## F21O3.3 (glucan endo-1,3-beta-D-glucosidase), Arabidopsis thaliana

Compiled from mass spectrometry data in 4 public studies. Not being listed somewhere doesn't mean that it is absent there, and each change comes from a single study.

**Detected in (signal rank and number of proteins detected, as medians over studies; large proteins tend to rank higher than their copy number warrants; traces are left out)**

• leaf trichomes | no. 640 of 940 (1 study)
• seed | no. 2700 of 7800 (1 study)

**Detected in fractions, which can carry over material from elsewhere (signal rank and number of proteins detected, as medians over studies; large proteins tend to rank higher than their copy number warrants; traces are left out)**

• inflorescence, nuclei-enriched extract | no. 710 of 3200 (1 study)
• seed, monosomes | no. 1600 of 6300 (1 study)

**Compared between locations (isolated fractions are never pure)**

• purified trichomes vs trichome-depleted leaf [Arabidopsis thaliana]: quantified only in Purified trichomes (n=4)